**SDH12 – Succinate dehydrogenase [ubiquinone] flavoprotein subunit, mitochondrial, Candida albicans**

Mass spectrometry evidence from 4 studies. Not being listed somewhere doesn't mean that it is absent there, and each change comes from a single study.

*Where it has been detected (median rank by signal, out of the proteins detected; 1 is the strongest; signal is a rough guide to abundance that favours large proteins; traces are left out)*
cultured cells  #300 of 3800 (2 studies, 190 to 400)
bone marrow-derived macrophages (Mus musculus with Candida albicans)  #510 of 9300 (1 study)

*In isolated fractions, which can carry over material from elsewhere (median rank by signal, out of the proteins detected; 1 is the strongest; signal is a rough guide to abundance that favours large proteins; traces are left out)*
cultured cells, mitochondria  #13 of 2000 (1 study)

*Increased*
Candida albicans SC5314 cells; YNB-NAG vs YNB minimal medium: 1.6× (n=4)
Candida albicans SC5314 cells; Spider medium vs YNB minimal medium: 1.8× (n=4)